Proteome of cerebral cortex homogenate from juvenile wild-type C57BL/6 mice (rows 1–358 of 8613)

Cerebral cortex was dissected from 4-week-old wild-type mice of both sexes and homogenized, and the whole homogenate was analysed by isobaric-tag proteomics. It served as the unfractionated reference for synaptoneurosomes prepared from the same tissue, in a study of the MNK1 and MNK2 kinases, which phosphorylate the translation initiation factor eIF4E.

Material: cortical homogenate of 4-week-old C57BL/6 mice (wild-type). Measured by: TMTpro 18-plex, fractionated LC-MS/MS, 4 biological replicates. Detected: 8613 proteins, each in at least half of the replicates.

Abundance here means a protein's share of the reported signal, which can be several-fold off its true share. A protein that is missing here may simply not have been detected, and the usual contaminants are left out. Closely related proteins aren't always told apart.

rank,gene,accession,name,amount (%)
1,Sptan1,A3KGU9,"Spectrin alpha chain, non-erythrocytic 1",0.48
2,Dync1h1,Q9JHU4,Cytoplasmic dynein 1 heavy chain 1,0.43
3,Sptbn1,Q62261,"Spectrin beta chain, non-erythrocytic 1",0.41
4,Atp1a3,Q6PIC6,Sodium/potassium-transporting ATPase subunit alpha-3,0.34
5,Tubb4b,P68372,Tubulin beta-4B chain,0.28
6,Cltc,Q68FD5,Clathrin heavy chain 1,0.27
7,Ckb,Q04447,Creatine kinase B-type,0.26
8,Tuba1a,P68369,Tubulin alpha-1A chain,0.26
9,Actb,P60710,"Actin, cytoplasmic 1",0.25
10,Map1a,Q9QYR6,Microtubule-associated protein 1A,0.25
11,Ank2,Q8C8R3,Ankyrin-2,0.25
12,Atp5f1b,P56480,"ATP synthase F(1) complex catalytic subunit beta, mitochondrial",0.24
13,Map2,P20357,Microtubule-associated protein 2,0.24
14,Cnp,P16330,"2',3'-cyclic-nucleotide 3'-phosphodiesterase",0.24
15,Plec,Q9QXS1,Plectin,0.23
16,Gapdh,P16858,Glyceraldehyde-3-phosphate dehydrogenase,0.22
17,Dpysl2,O08553,Dihydropyrimidinase-related protein 2,0.22
18,Aldoa,P05064,Fructose-bisphosphate aldolase A,0.21
19,Slc25a4,P48962,ADP/ATP translocase 1,0.21
20,Macf1,Q9QXZ0,"Microtubule-actin cross-linking factor 1, isoforms 1/2/3/4",0.21
21,Pkm,P52480,Pyruvate kinase PKM,0.2
22,Hspa8,P63017,Heat shock cognate 71 kDa protein,0.2
23,Map1b,P14873,Microtubule-associated protein 1B,0.2
24,Stxbp1,O08599,Syntaxin-binding protein 1,0.2
25,Pclo,Q9QYX7,Protein piccolo,0.19
26,Atp5f1a,Q03265,"ATP synthase F(1) complex subunit alpha, mitochondrial",0.19
27,Bsn,O88737,Protein bassoon,0.19
28,Hk1,P17710,Hexokinase-1,0.19
29,Sptbn2,Q68FG2,Spectrin beta chain,0.18
30,Ywhae,P62259,14-3-3 protein epsilon,0.18
31,Dnm1,P39053,Dynamin-1,0.18
32,Map6,Q7TSJ2,Microtubule-associated protein 6,0.18
33,Aco2,Q99KI0,"Aconitate hydratase, mitochondrial",0.17
34,Mdh2,P08249,"Malate dehydrogenase, mitochondrial",0.17
35,Atp2b2,Q9R0K7,Plasma membrane calcium-transporting ATPase 2,0.16
36,Syn1,O88935,Synapsin-1,0.16
37,Nsf,P46460,Vesicle-fusing ATPase,0.16
38,Myh10,Q5SV64,Myosin-10,0.15
39,Plp1,P60202,Myelin proteolipid protein,0.15
40,Dmxl2,Q8BPN8,DmX-like protein 2,0.15
41,Eno1,P17182,Alpha-enolase,0.15
42,Pgk1,P09411,Phosphoglycerate kinase 1,0.15
43,Gdi1,P50396,Rab GDP dissociation inhibitor alpha,0.14
44,Hsp90ab1,P11499,Heat shock protein HSP 90-beta,0.14
45,Myo5a,Q99104,Unconventional myosin-Va,0.14
46,Crmp1,Q6P1J1,Dihydropyrimidinase-related protein 1,0.14
47,Uba1,Q02053,Ubiquitin-like modifier-activating enzyme 1,0.14
48,Atp6v1a,P50516,V-type proton ATPase catalytic subunit A,0.13
49,Cntn1,P12960,Contactin-1,0.13
50,Ryr2,E9Q401,Ryanodine receptor 2,0.13
51,Actn1,A1BN54,F-actin cross-linking protein,0.13
52,Atp1a2,Q6PIE5,Sodium/potassium-transporting ATPase subunit alpha-2,0.13
53,Epb41l1,E9PV14,Erythrocyte membrane protein band 4.1 like 1,0.13
54,Vcp,Q01853,Transitional endoplasmic reticulum ATPase,0.12
55,Slc25a3,Q8VEM8,Solute carrier family 25 member 3,0.12
56,Syne1,Q6ZWR6,Nesprin-1,0.12
57,Dst,Q91ZU6,Dystonin,0.12
58,Hspd1,P63038,"60 kDa heat shock protein, mitochondrial",0.12
59,Tln2,Q71LX4,Talin-2,0.12
60,Cadps,Q80TJ1,Calcium-dependent secretion activator 1,0.12
61,Atp2a2,O55143,Sarcoplasmic/endoplasmic reticulum calcium ATPase 2,0.12
62,Eef2,P58252,Elongation factor 2,0.12
63,Hspa4,Q61316,Heat shock 70 kDa protein 4,0.12
64,Synj1,E9Q7S0,Synaptojanin-1,0.12
65,Fasn,P19096,Fatty acid synthase,0.12
66,Got2,P05202,"Aspartate aminotransferase, mitochondrial",0.12
67,Atp1a1,Q8VDN2,Sodium/potassium-transporting ATPase subunit alpha-1,0.11
68,Lrp1,Q91ZX7,Prolow-density lipoprotein receptor-related protein 1,0.11
69,Atp2b1,G5E829,Plasma membrane calcium-transporting ATPase 1,0.11
70,Syt1,P46096,Synaptotagmin-1,0.11
71,Eef1a1,P10126,Elongation factor 1-alpha 1,0.11
72,Ap2b1,Q9DBG3,AP-2 complex subunit beta,0.11
73,Gprin1,Q3UNH4,G protein-regulated inducer of neurite outgrowth 1,0.11
74,Tubb2a,Q7TMM9,Tubulin beta-2A chain,0.11
75,Nefm,P08553,Neurofilament medium polypeptide,0.11
76,Plcb1,Q9Z1B3,"1-phosphatidylinositol 4,5-bisphosphate phosphodiesterase beta-1",0.11
77,Syngap1,F6SEU4,Ras/Rap GTPase-activating protein SynGAP,0.11
78,Srcin1,A0A571BDG0,SRC kinase signaling inhibitor 1,0.1
79,Dpysl3,Q62188,Dihydropyrimidinase-related protein 3,0.1
80,Glud1,P26443,"Glutamate dehydrogenase 1, mitochondrial",0.1
81,Atp6v1b2,P62814,"V-type proton ATPase subunit B, brain isoform",0.1
82,Myo18a,Q9JMH9,Unconventional myosin-XVIIIa,0.1
83,Eno2,P17183,Gamma-enolase,0.1
84,Stip1,Q60864,Stress-induced-phosphoprotein 1,0.1
85,Hspa5,P20029,Endoplasmic reticulum chaperone BiP,0.099
86,Ncam1,A0A0A6YY91,Neural cell adhesion molecule 1,0.098
87,Nbea,Q9EPN1,Neurobeachin,0.097
88,Mbp,P04370,Myelin basic protein,0.097
89,Myh9,Q8VDD5,Myosin-9,0.096
90,Nckap1,P28660,Nck-associated protein 1,0.095
91,Pdha1,P35486,"Pyruvate dehydrogenase E1 component subunit alpha, somatic form, mitochondrial",0.094
92,Itpr1,P11881,"Inositol 1,4,5-trisphosphate-gated calcium channel ITPR1",0.094
93,Ywhaz,P63101,14-3-3 protein zeta/delta,0.093
94,Prkcg,P63318,Protein kinase C gamma type,0.093
95,Ogdh,Q60597,2-oxoglutarate dehydrogenase complex component E1,0.091
96,Gpd2,Q64521,"Glycerol-3-phosphate dehydrogenase, mitochondrial",0.091
97,Camk2b,P28652,Calcium/calmodulin-dependent protein kinase type II subunit beta,0.091
98,Slc1a2,P43006,Excitatory amino acid transporter 2,0.09
99,Ap3d1,O54774,AP-3 complex subunit delta-1,0.09
100,Cs,Q9CZU6,"Citrate synthase, mitochondrial",0.089
101,Dnm1l,Q8K1M6,Dynamin-1-like protein,0.089
102,Gpi,P06745,Glucose-6-phosphate isomerase,0.088
103,Cacna2d1,O08532,Voltage-dependent calcium channel subunit alpha-2/delta-1,0.086
104,Gnao1,P18872,Guanine nucleotide-binding protein G(o) subunit alpha,0.084
105,Gfap,P03995,Glial fibrillary acidic protein,0.084
106,Immt,Q8CAQ8,MICOS complex subunit Mic60,0.084
107,Pygb,Q8CI94,"Glycogen phosphorylase, brain form",0.084
108,Opa1,P58281,"Dynamin-like GTPase OPA1, mitochondrial",0.083
109,Npepps,Q11011,Puromycin-sensitive aminopeptidase,0.083
110,Ank3,S4R2K9,"Ankyrin 3, epithelial",0.082
111,Stx1b,P61264,Syntaxin-1B,0.082
112,Ckmt1,P30275,"Creatine kinase U-type, mitochondrial",0.082
113,Cct3,P80318,T-complex protein 1 subunit gamma,0.082
114,Cand1,Q6ZQ38,Cullin-associated NEDD8-dissociated protein 1,0.082
115,Slc1a3,P56564,Excitatory amino acid transporter 1,0.081
116,Ap2m1,P84091,AP-2 complex subunit mu,0.081
117,Acly,Q3V117,ATP-citrate synthase,0.081
118,Ubr4,A2AN08,E3 ubiquitin-protein ligase UBR4,0.081
119,Ncl,P09405,Nucleolin,0.081
120,Glul,P15105,Glutamine synthetase,0.08
121,Eif3a,P23116,Eukaryotic translation initiation factor 3 subunit A,0.08
122,Napb,P28663,Beta-soluble NSF attachment protein,0.08
123,Hspa9,P38647,"Stress-70 protein, mitochondrial",0.08
124,Snap91,Q61548,Clathrin coat assembly protein AP180,0.08
125,Sptb,P15508,"Spectrin beta chain, erythrocytic",0.079
126,Ap2a2,P17427,AP-2 complex subunit alpha-2,0.079
127,Fh,P97807,"Fumarate hydratase, mitochondrial",0.079
128,Gria2,P23819,Glutamate receptor 2,0.079
129,Fabp5,Q05816,Fatty acid-binding protein 5,0.079
130,Pfkp,Q9WUA3,"ATP-dependent 6-phosphofructokinase, platelet type",0.079
131,Ptprz1,B9EKR1,Receptor-type tyrosine-protein phosphatase zeta,0.079
132,Cfl1,P18760,Cofilin-1,0.079
133,Ap2a1,P17426,AP-2 complex subunit alpha-1,0.079
134,Vdac1,Q60932,Non-selective voltage-gated ion channel VDAC1,0.078
135,Syn2,Q64332,Synapsin-2,0.077
136,Ddx1,Q91VR5,ATP-dependent RNA helicase DDX1,0.077
137,Gls,D3Z7P3,"Glutaminase kidney isoform, mitochondrial",0.077
138,Add2,Q9QYB8,Beta-adducin,0.077
139,Lrpprc,Q6PB66,"Leucine-rich PPR motif-containing protein, mitochondrial",0.076
140,Pfkm,P47857,"ATP-dependent 6-phosphofructokinase, muscle type",0.076
141,Prkcb,P68404,Protein kinase C beta type,0.076
142,Canx,P35564,Calnexin,0.076
143,Hsp90aa1,P07901,Heat shock protein HSP 90-alpha,0.076
144,Ckap5,A2AGT5,Cytoskeleton-associated protein 5,0.075
145,Rtn4,Q99P72,Reticulon-4,0.075
146,Sucla2,Q9Z2I9,"Succinate--CoA ligase [ADP-forming] subunit beta, mitochondrial",0.075
147,Idh3a,Q9D6R2,"Isocitrate dehydrogenase [NAD] subunit alpha, mitochondrial",0.075
148,Sdha,Q8K2B3,"Succinate dehydrogenase [ubiquinone] flavoprotein subunit, mitochondrial",0.075
149,Pdia3,P27773,Protein disulfide-isomerase A3,0.074
150,Rock2,P70336,Rho-associated protein kinase 2,0.074
151,Usp9x,P70398,Ubiquitin carboxyl-terminal hydrolase 9X,0.074
152,Cyfip2,Q5SQX6,Cytoplasmic FMR1-interacting protein 2,0.074
153,Dpysl4,O35098,Dihydropyrimidinase-related protein 4,0.074
154,Pi4ka,E9Q3L2,Phosphatidylinositol 4-kinase alpha,0.074
155,Ddx39b,Q9Z1N5,Spliceosome RNA helicase Ddx39b,0.074
156,Mapt,P10637,Microtubule-associated protein tau,0.074
157,Uchl1,Q9R0P9,Ubiquitin carboxyl-terminal hydrolase isozyme L1,0.074
158,Huwe1,Q7TMY8,E3 ubiquitin-protein ligase HUWE1,0.074
159,Kalrn,A2CG49,Kalirin,0.073
160,Hsph1,Q61699,Heat shock protein 105 kDa,0.073
161,Tnr,Q8BYI9,Tenascin-R,0.073
162,Tkt,P40142,Transketolase,0.073
163,Hsp90b1,P08113,Endoplasmin,0.073
164,Camk2a,F8WIS9,calcium/calmodulin-dependent protein kinase,0.072
165,Letm1,Q9Z2I0,Mitochondrial proton/calcium exchanger protein,0.072
166,Anxa6,P14824,Annexin A6,0.072
167,Ap3b2,Q9JME5,AP-3 complex subunit beta-2,0.072
168,Slc12a5,Q91V14,Solute carrier family 12 member 5,0.072
169,Aldoc,P05063,Fructose-bisphosphate aldolase C,0.072
170,Pc,Q05920,"Pyruvate carboxylase, mitochondrial",0.072
171,Dctn1,O08788,Dynactin subunit 1,0.072
172,Nefl,P08551,Neurofilament light polypeptide,0.072
173,Stx1a,O35526,Syntaxin-1A,0.071
174,Tubb3,Q9ERD7,Tubulin beta-3 chain,0.071
175,Gdi2,Q61598,Rab GDP dissociation inhibitor beta,0.071
176,Ina,P46660,Alpha-internexin,0.07
177,Lrrc7,Q80TE7,Leucine-rich repeat-containing protein 7,0.07
178,Actn4,A0A1L1SV25,Actinin alpha 4,0.069
179,Hspa12a,Q8K0U4,Heat shock 70 kDa protein 12A,0.069
180,Ctnna2,Q61301,Catenin alpha-2,0.069
181,Tomm70,Q9CZW5,Mitochondrial import receptor subunit TOM70,0.069
182,Erc2,Q6PH08,ERC protein 2,0.069
183,Ndufs1,Q91VD9,"NADH-ubiquinone oxidoreductase 75 kDa subunit, mitochondrial",0.068
184,Fscn1,Q61553,Fascin,0.068
185,Nrxn1,Q9CS84,Neurexin-1,0.068
186,Hnrnpl,Q8R081,Heterogeneous nuclear ribonucleoprotein L,0.068
187,Rap1gds1,E9Q912,Rap1 GTPase-GDP dissociation stimulator 1,0.068
188,Tpi1,P17751,Triosephosphate isomerase,0.067
189,Pygm,Q9WUB3,"Glycogen phosphorylase, muscle form",0.067
190,Epb41l3,Q9WV92,Band 4.1-like protein 3,0.067
191,Ptk2b,Q9QVP9,Protein-tyrosine kinase 2-beta,0.067
192,Capzb,P47757,F-actin-capping protein subunit beta,0.067
193,Kif21a,Q9QXL2,Kinesin-like protein KIF21A,0.067
194,Hnrnpm,Q9D0E1,Heterogeneous nuclear ribonucleoprotein M,0.067
195,Aars1,Q8BGQ7,"Alanine--tRNA ligase, cytoplasmic",0.067
196,Vps13c,Q8BX70,Intermembrane lipid transfer protein VPS13C,0.066
197,Slc25a12,Q8BH59,"Electrogenic aspartate/glutamate antiporter SLC25A12, mitochondrial",0.066
198,Ppia,P17742,Peptidyl-prolyl cis-trans isomerase A,0.066
199,Kif5c,P28738,Kinesin heavy chain isoform 5C,0.066
200,H4c1,P62806,Histone H4,0.066
201,Map4,P27546,Microtubule-associated protein 4,0.066
202,Idh3b,Q91VA7,Isocitrate dehydrogenase,0.065
203,Eprs1,Q8CGC7,Bifunctional glutamate/proline--tRNA ligase,0.065
204,Ahnak,E9Q616,AHNAK nucleoprotein,0.065
205,Cct5,P80316,T-complex protein 1 subunit epsilon,0.065
206,Gstp1/Gstp2,P19157,Glutathione S-transferase P 1,0.065
207,Nrcam,Q810U4,Neuronal cell adhesion molecule,0.064
208,Ppp2r1a,Q76MZ3,Serine/threonine-protein phosphatase 2A 65 kDa regulatory subunit A alpha isoform,0.064
209,Idh1,O88844,Isocitrate dehydrogenase [NADP] cytoplasmic,0.064
210,Mdh1,P14152,"Malate dehydrogenase, cytoplasmic",0.064
211,Shank1,D3YZU1,SH3 and multiple ankyrin repeat domains protein 1,0.064
212,Hspa4l,P48722,Heat shock 70 kDa protein 4L,0.064
213,Oxct1,Q9D0K2,"Succinyl-CoA:3-ketoacid coenzyme A transferase 1, mitochondrial",0.064
214,Hba,P01942,Hemoglobin subunit alpha,0.064
215,Aak1,Q3UHJ0,AP2-associated protein kinase 1,0.064
216,Nptn,P97300,Neuroplastin,0.064
217,Eea1,Q8BL66,Early endosome antigen 1,0.064
218,Aldh1l1,Q8R0Y6,Cytosolic 10-formyltetrahydrofolate dehydrogenase,0.064
219,Ptprd,Q64487,Receptor-type tyrosine-protein phosphatase delta,0.064
220,Hnrnpa2b1,O88569,Heterogeneous nuclear ribonucleoproteins A2/B1,0.063
221,Vcl,Q64727,Vinculin,0.063
222,Septin7,O55131,Septin-7,0.063
223,Tpp2,Q64514,Tripeptidyl-peptidase 2,0.063
224,Shank2,Q80Z38,SH3 and multiple ankyrin repeat domains protein 2,0.062
225,Eef1a2,P62631,Elongation factor 1-alpha 2,0.062
226,Cracdl,E9Q3M9,Capping protein inhibiting regulator of actin like,0.062
227,Pafah1b1,P63005,Platelet-activating factor acetylhydrolase IB subunit beta,0.062
228,Sh3gl2,Q62420,Endophilin-A1,0.062
229,Baiap2,Q8BKX1,BAR/IMD domain-containing adapter protein 2,0.062
230,Gcn1,E9PVA8,Stalled ribosome sensor GCN1,0.062
231,Plxna4,Q80UG2,Plexin-A4,0.061
232,Uqcrc2,Q9DB77,"Cytochrome b-c1 complex subunit 2, mitochondrial",0.061
233,Pgm1,Q9D0F9,Phosphoglucomutase-1,0.061
234,Got1,P05201,"Aspartate aminotransferase, cytoplasmic",0.061
235,Matr3,Q8K310,Matrin-3,0.061
236,Wdr1,O88342,WD repeat-containing protein 1,0.061
237,Arf1/Arf3,P84078,ADP-ribosylation factor 1,0.061
238,Rtn3,Q9ES97,Reticulon-3,0.061
239,Abat,P61922,"4-aminobutyrate aminotransferase, mitochondrial",0.061
240,Basp1,Q91XV3,Brain acid soluble protein 1,0.06
241,Ahcyl1,Q80SW1,S-adenosylhomocysteine hydrolase-like protein 1,0.06
242,Mtor,Q9JLN9,Serine/threonine-protein kinase mTOR,0.06
243,Sfpq,Q8VIJ6,"Splicing factor, proline- and glutamine-rich",0.06
244,Synpo,Q8CC35,Synaptopodin,0.06
245,Dclk1,Q9JLM8,Serine/threonine-protein kinase DCLK1,0.06
246,Prdx6,O08709,Peroxiredoxin-6,0.059
247,Pgam1,Q9DBJ1,Phosphoglycerate mutase 1,0.059
248,Dlg2,Q91XM9,Disks large homolog 2,0.059
249,Atp6v1c1,Q9Z1G3,V-type proton ATPase subunit C 1,0.059
250,Clip1,D3Z2Z1,CAP-GLY domain containing linker protein 1,0.059
251,Eif4g3,Q80XI3,Eukaryotic translation initiation factor 4 gamma 3,0.059
252,Dpysl5,Q9EQF6,Dihydropyrimidinase-related protein 5,0.059
253,Eif4a2,P10630,Eukaryotic initiation factor 4A-II,0.059
254,Dlat,Q8BMF4,"Dihydrolipoyllysine-residue acetyltransferase component of pyruvate dehydrogenase complex, mitochondrial",0.059
255,Hnrnpu,Q8VEK3,Heterogeneous nuclear ribonucleoprotein U,0.059
256,Bcan,Q61361,Brevican core protein,0.058
257,Tf,Q921I1,Serotransferrin,0.058
258,Copa,Q8CIE6,Coatomer subunit alpha,0.058
259,Snrnp200,Q6P4T2,U5 small nuclear ribonucleoprotein 200 kDa helicase,0.058
260,Acsl6,Q91WC3,Long-chain-fatty-acid--CoA ligase 6,0.058
261,Caskin1,Q6P9K8,Caskin-1,0.058
262,Prdx2,Q61171,Peroxiredoxin-2,0.057
263,Amph,Q7TQF7,Amphiphysin,0.057
264,Cdc42bpb,Q7TT50,Serine/threonine-protein kinase MRCK beta,0.057
265,Sirt2,Q8VDQ8,NAD-dependent protein deacetylase sirtuin-2,0.057
266,Atp5pb,Q9CQQ7,"ATP synthase peripheral stalk subunit b, mitochondrial",0.057
267,Ppp3ca,P63328,Protein phosphatase 3 catalytic subunit alpha,0.056
268,Bin1,O08539,Myc box-dependent-interacting protein 1,0.056
269,Hectd4,E9Q2E4,HECT domain E3 ubiquitin protein ligase 4,0.056
270,Coro1c,Q9WUM4,Coronin-1C,0.056
271,Nme2,Q01768,Nucleoside diphosphate kinase B,0.056
272,Rps3,P62908,Small ribosomal subunit protein uS3,0.055
273,Ogdhl,B2RXT3,"2-oxoglutarate dehydrogenase-like, mitochondrial",0.055
274,Scn2a,B1AWN6,Sodium channel protein type 2 subunit alpha,0.055
275,Itsn1,Q9Z0R4,Intersectin-1,0.055
276,Madd,Q80U28,MAP kinase-activating death domain protein,0.055
277,Idh3g,P70404,"Isocitrate dehydrogenase [NAD] subunit gamma 1, mitochondrial",0.055
278,Rtn1,Q8K0T0,Reticulon-1,0.055
279,Kif1a,P33173,Kinesin-like protein KIF1A,0.055
280,Usp7,Q6A4J8,Ubiquitin carboxyl-terminal hydrolase 7,0.055
281,Ddb1,Q3U1J4,DNA damage-binding protein 1,0.055
282,Hadha,Q8BMS1,"Trifunctional enzyme subunit alpha, mitochondrial",0.055
283,Hnrnpk,P61979,Heterogeneous nuclear ribonucleoprotein K,0.055
284,Atp1b1,P14094,Sodium/potassium-transporting ATPase subunit beta-1,0.054
285,Ktn1,Q61595,Kinectin,0.054
286,Wdr7,Q920I9,WD repeat-containing protein 7,0.054
287,Arhgef2,Q60875,Rho guanine nucleotide exchange factor 2,0.054
288,Pdhb,Q9D051,"Pyruvate dehydrogenase E1 component subunit beta, mitochondrial",0.054
289,Opcml,Q6DFY2,Opioid binding protein/cell adhesion molecule-like,0.054
290,Shank3,Q4ACU6,SH3 and multiple ankyrin repeat domains protein 3,0.054
291,Cct8,P42932,T-complex protein 1 subunit theta,0.054
292,Ube2o,Q6ZPJ3,(E3-independent) E2 ubiquitin-conjugating enzyme UBE2O,0.054
293,Hnrnpul2,Q00PI9,Heterogeneous nuclear ribonucleoprotein U-like protein 2,0.054
294,Eif4g1,Q6NZJ6,Eukaryotic translation initiation factor 4 gamma 1,0.054
295,Ldha,P06151,L-lactate dehydrogenase A chain,0.054
296,Rab1a,Q5SW88,small monomeric GTPase,0.053
297,Sbf1,Q6ZPE2,Myotubularin-related protein 5,0.053
298,Cct2,P80314,T-complex protein 1 subunit beta,0.053
299,Cct7,P80313,T-complex protein 1 subunit eta,0.053
300,Ppfia3,P60469,Liprin-alpha-3,0.053
301,Psmd2,Q8VDM4,26S proteasome non-ATPase regulatory subunit 2,0.053
302,Epb41l2,O70318,Band 4.1-like protein 2,0.053
303,Ncdn,Q9Z0E0,Neurochondrin,0.053
304,Snap25,P60879,Synaptosomal-associated protein 25,0.052
305,Cap2,Q9CYT6,Adenylyl cyclase-associated protein 2,0.052
306,Cul5,Q9D5V5,Cullin-5,0.052
307,Lmna,P48678,Prelamin-A/C,0.052
308,Ywhah,P68510,14-3-3 protein eta,0.052
309,Ehd3,Q9QXY6,EH domain-containing protein 3,0.052
310,Ldhb,P16125,L-lactate dehydrogenase B chain,0.051
311,Ndufs2,Q91WD5,"NADH dehydrogenase [ubiquinone] iron-sulfur protein 2, mitochondrial",0.051
312,Pde2a,Q922S4,"cGMP-dependent 3',5'-cyclic phosphodiesterase",0.051
313,Pacsin1,Q61644,Protein kinase C and casein kinase substrate in neurons protein 1,0.051
314,Dync1li1,Q8R1Q8,Cytoplasmic dynein 1 light intermediate chain 1,0.051
315,Prpf8,Q99PV0,Pre-mRNA-processing-splicing factor 8,0.051
316,Vps13a,Q5H8C4,Intermembrane lipid transfer protein VPS13A,0.051
317,Nf1,Q04690,Neurofibromin,0.051
318,Ddx5,Q61656,Probable ATP-dependent RNA helicase DDX5,0.051
319,Cit,P49025,Citron Rho-interacting kinase,0.05
320,Hnrnpa3,Q8BG05,Heterogeneous nuclear ribonucleoprotein A3,0.05
321,Pgm2l1,Q8CAA7,"Glucose 1,6-bisphosphate synthase",0.05
322,Rpl4,Q9D8E6,Large ribosomal subunit protein uL4,0.05
323,Unc13a,Q4KUS2,Protein unc-13 homolog A,0.05
324,Rac1,P63001,Ras-related C3 botulinum toxin substrate 1,0.05
325,Trio,Q0KL02,Triple functional domain protein,0.05
326,Rps27a/Uba52/Ubb/…,P62983,Ubiquitin-ribosomal protein eS31 fusion protein,0.05
327,Prep,Q9QUR6,Prolyl endopeptidase,0.05
328,Yars,A2A7S7,Tyrosine--tRNA ligase,0.049
329,Atp6v1h,Q8BVE3,V-type proton ATPase subunit H,0.049
330,Clasp2,Q8BRT1,CLIP-associating protein 2,0.049
331,Cpne6,Q9Z140,Copine-6,0.049
332,Pabpc1,P29341,Polyadenylate-binding protein 1,0.049
333,Ndrg2,Q9QYG0,Protein NDRG2,0.049
334,Ranbp2,Q9ERU9,E3 SUMO-protein ligase RanBP2,0.049
335,Atp6v0a1,Q9Z1G4,V-type proton ATPase 116 kDa subunit a 1,0.049
336,Flna,Q8BTM8,Filamin-A,0.049
337,Usp5,P56399,Ubiquitin carboxyl-terminal hydrolase 5,0.049
338,Vsnl1,P62761,Visinin-like protein 1,0.049
339,Ncam2,O35136,Neural cell adhesion molecule 2,0.049
340,Clasp1,A0A087WQ31,CLIP-associating protein 1,0.049
341,Mapk1,P63085,Mitogen-activated protein kinase 1,0.049
342,Rab14,Q91V41,Ras-related protein Rab-14,0.048
343,Atp5pd,Q9DCX2,"ATP synthase peripheral stalk subunit d, mitochondrial",0.048
344,Atp6v1e1,P50518,V-type proton ATPase subunit E 1,0.048
345,Dpp6,E9PWX1,A-type potassium channel modulatory protein DPP6,0.048
346,Sptbn4,E9PX29,Spectrin beta chain,0.048
347,Nono,Q99K48,Non-POU domain-containing octamer-binding protein,0.048
348,Gstm5,P48774,Glutathione S-transferase Mu 5,0.048
349,Prkce,P16054,Protein kinase C epsilon type,0.048
350,Cask,O70589,Peripheral plasma membrane protein CASK,0.048
351,Camkv,Q3UHL1,CaM kinase-like vesicle-associated protein,0.048
352,Afg3l2,Q8JZQ2,Mitochondrial inner membrane m-AAA protease component AFG3L2,0.048
353,Sipa1l1,Q8C0T5,Signal-induced proliferation-associated 1-like protein 1,0.048
354,P4hb,P09103,Protein disulfide-isomerase,0.048
355,Adam22,Q9R1V6,Disintegrin and metalloproteinase domain-containing protein 22,0.048
356,Plxna1,P70206,Plexin-A1,0.047
357,Lmnb1,P14733,Lamin-B1,0.047
358,Slc4a4,E9Q8N8,Anion exchange protein,0.047

The most abundant proteins are cytoskeletal and membrane-skeleton components typical of neurons, such as non-erythrocytic spectrins, cytoplasmic dynein heavy chain, tubulins and MAP2, together with the neuronal Na+/K+-ATPase alpha-3 subunit, brain creatine kinase and glycolytic and mitochondrial enzymes. Myelin proteins such as CNP and PLP1 reflect the oligodendrocytes and white matter in the dissected cortex. Beta-globin and albumin come from blood retained in the tissue.